**Glod4 Glyoxalase domain-containing protein 4 in Cricetulus griseus**

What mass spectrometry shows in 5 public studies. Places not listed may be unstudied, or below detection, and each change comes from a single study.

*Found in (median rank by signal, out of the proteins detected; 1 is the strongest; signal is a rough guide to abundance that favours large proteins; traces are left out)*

• CHO-K1 cells	#630 of 3000 (3 studies, 470 to 2900)
• CHO-K1GS cells	#3200 of 4700 (1 study)

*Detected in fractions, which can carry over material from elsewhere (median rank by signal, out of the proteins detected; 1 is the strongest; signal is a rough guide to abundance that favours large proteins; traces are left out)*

• CHO cells, culture medium	#360 of 1400 (1 study)